Title: Compounds identified in dried pepper (Capsicum annuum) fruit by LC-MS/MS

Dried fruit of pepper (Capsicum annuum), a member of the nightshade family, was cut into small pieces. The pieces were extracted with an ethyl acetate, methanol and water mixture and analysed by reverse-phase liquid chromatography with tandem mass spectrometry in positive ion mode. Compounds were named by matching their fragmentation spectra against reference libraries, so only a small share of the detected metabolites carry names.

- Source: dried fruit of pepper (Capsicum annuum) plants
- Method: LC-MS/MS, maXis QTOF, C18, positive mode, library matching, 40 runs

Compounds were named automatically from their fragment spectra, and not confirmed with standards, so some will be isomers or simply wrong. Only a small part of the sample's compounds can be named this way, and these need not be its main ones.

Metabolite	Runs found in
Feruloylputrescine	31/40
Tryptophan	19/40
Phenylalanine	10/40

Feruloylputrescine, a hydroxycinnamic acid amide formed by linking ferulic acid to the polyamine putrescine, was identified in more runs than any other named compound. The aromatic amino acids tryptophan and phenylalanine are also among the named compounds.